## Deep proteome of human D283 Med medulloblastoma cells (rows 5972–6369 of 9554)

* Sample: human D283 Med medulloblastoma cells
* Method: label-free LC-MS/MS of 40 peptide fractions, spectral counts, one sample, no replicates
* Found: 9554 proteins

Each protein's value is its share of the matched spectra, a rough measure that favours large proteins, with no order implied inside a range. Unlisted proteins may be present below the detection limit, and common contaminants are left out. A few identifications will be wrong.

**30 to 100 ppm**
* ABHD14A
* ABHD2
* ABHD3
* ABI2
* ACACB
* ACTR5
* ADAM15
* ADCK1
* ALKBH2
* ALKBH8
* ALOX5
* ANGPTL2
* ANKRD10
* AP4M1
* ARFRP1
* ARHGAP18
* ARHGEF10L
* ARHGEF26
* ARHGEF28
* ARL1
* ARL2
* ARL6IP1
* ARMC5
* ARRB1
* ARV1
* ASRGL1
* ASXL3
* ATF6B
* ATP23
* ATPAF2
* AVEN
* BACC1
* BAK1
* BCAM
* BMPR2
* BRD9
* BRF1
* BRSK1
* BSDC1
* BTBD7
* BTD
* BTN3A3
* C1orf43
* C4A/C4B
* C5orf24
* CALU
* CAMKK2
* CARD19
* CCDC117
* CCDC90B
* CCDC97
* CCNB2
* CCNF
* CCNH
* CD81
* CDAN1
* CDC123
* CDC34
* CDCA3
* CDCA7L
* CDK19
* CDK5
* CENPO
* CEP112
* CEP57
* CEP76
* CES2
* CINP
* CIR1
* CLN5
* CLU
* CNOT4
* CNOT7
* CNTN4
* COMMD5
* COMMD7
* COMMD8
* COQ10B
* CPNE2
* CPT1C
* CRADD
* CRBN
* CREB1
* CTDNEP1
* CTSF
* CXorf38
* DALRD3
* DBF4
* DCLRE1B
* DCPS
* DDX25
* DDX3Y
* DEDD
* DEPDC1B
* DGKD
* DHRS11
* DHRS3
* DHRSX
* DIPK1B
* DMWD
* DNAJB2
* DNAJC8
* DNPH1
* DOCK4
* DPY19L4
* DUS1L
* DYRK2
* ECEL1
* ENPP4
* ENY2
* FAM124A
* FAM135A
* FAM161A
* FAM162A
* FAM193B
* FANCB
* FBLN1
* FBN3
* FBXO17
* FBXO3
* FBXW2
* FIGN
* FN3K
* FOXM1
* FOXO1
* FOXO3
* FRMD4A
* FXN
* FZD7
* FZR1
* GABBR2
* GAS2L3
* GCC1
* GCLM
* GGNBP2
* GINS3
* GJA1
* GLB1L2
* GNB4
* GOLGA1
* GPD1
* GPR180
* GPRASP2
* GRIP2
* GRK6
* HACD2
* HARS1
* HAUS7
* HAUS8
* HDAC4
* HDAC8
* HEXIM2
* HIC2
* HS6ST2
* HSP90AB4P
* IFRD2
* IFT22
* IFT74
* ING5
* INSYN2A
* ISCA2
* ISY1
* ITFG1
* ITGA2
* ITGA3
* ITPK1
* JAM3
* JPT1
* KBTBD2
* KBTBD4
* KBTBD8
* KLHL17
* KPNA1
* KRIT1
* KTI12
* KYAT1
* LAMTOR3
* LAMTOR5
* LARP1B
* LASP1
* LDAH
* LIMK1
* LOXL1
* LPAR1
* LRP4
* LRRFIP1
* LYRM2
* LYRM4
* LYSMD3
* MALSU1
* MAPT
* MCL1
* MEST
* MEX3B
* MFSD5
* MICU2
* MIF4GD
* MITD1
* MKNK1
* MLYCD
* MMTAG2
* MNAT1
* MON1A
* MPP3
* MRGBP
* MRPL18
* MRPL46
* MTCL3
* MVD
* MYL4
* MYRF
* NARF
* NDUFA11
* NDUFB10
* NEDD4
* NET1
* NEUROD2
* NOCT
* NPRL2
* NRF1
* NT5C3B
* NUBP1
* NXT1
* OARD1
* OLFM1
* OLFM2
* ORC6
* ORMDL1
* OSGEP
* PAFAH2
* PANK1
* PAQR4
* PARP9
* PCGF2
* PDCD2L
* PDE7A
* PDSS2
* PEX2
* PFKFB4
* PGAP6
* PHAX
* PHF19
* PITPNM2
* PLCH2
* PNMA8A
* PNPO
* POLD3
* POLQ
* POLR2M
* POP7
* PPIL1
* PPT2
* PRAF2
* PRIMPOL
* PSME2
* PSPH
* PTCD2
* PTGR2
* PTP4A1
* PTPN2
* PUS10
* PYROXD1
* QTRT1
* RAB22A
* RAB28
* RABGGTB
* RAD51C
* RASSF8
* RBMS1
* RBMX2
* REEP4
* REEP6
* RFXANK
* RGL2
* RHBDD1
* RNF138
* RNF139
* RNF20
* RPS6KB2
* RSPRY1
* RTF2
* SDHD
* SEC14L1
* SELENOH
* SEPTIN10
* SF3B4
* SGCB
* SIPA1L1
* SKA3
* SLC20A2
* SLC25A39
* SLC25A51
* SLC26A11
* SLC35A4
* SLC7A11
* SMAP1
* SNAPC1
* SNX18
* SP2
* SPARCL1
* SPG21
* SPIN3
* SPOP
* SRSF5
* ST3GAL2
* ST3GAL5
* STRADB
* SUPT7L
* SURF6
* SYNE3
* TAF10
* TAF1A
* TANK
* TATDN3
* TBC1D20
* TBC1D7
* TBX1
* TCF7L1
* TCHP
* THAP4
* THRB
* TIGD5
* TLE4
* TM7SF2
* TMCC2
* TMCC3
* TMED3
* TMEM132A
* TMEM177
* TMEM259
* TMEM260
* TMEM38B
* TMEM41A
* TMEM64
* TMPPE
* TMUB1
* TNK1
* TOMM5
* TOR1B
* TPST2
* TRA2A
* TRAFD1
* TRAPPC2L
* TRAPPC6B
* TRMT112
* TRMU
* TRNAU1AP
* TST
* TTC27
* TTLL4
* TTLL7
* TUBE1
* TYW3
* UBA7
* UBR7
* UEVLD
* UGT8
* USH2A
* USP25
* VGLL4
* VPS37A
* WDR25
* WDR54
* XRCC4
* YRDC
* ZBTB1
* ZBTB24
* ZBTB34
* ZBTB41
* ZFP36L2
* ZFYVE27
* ZHX3
* ZMAT2
* ZNF112
* ZNF174
* ZNF202
* ZNF236
* ZNF239
* ZNF268
* ZNF286B/ZNF286A
* ZNF354C
* ZNF410
* ZNF423
* ZNF460
* ZNF555
* ZNF606
* ZNF607
* ZNF660
* ZNF675
* ZNF689
* ZNF791
* ZNF888
* ZNF98
* ZSWIM9
* ZWILCH

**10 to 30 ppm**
* CILK1
* PSD
* TADA2A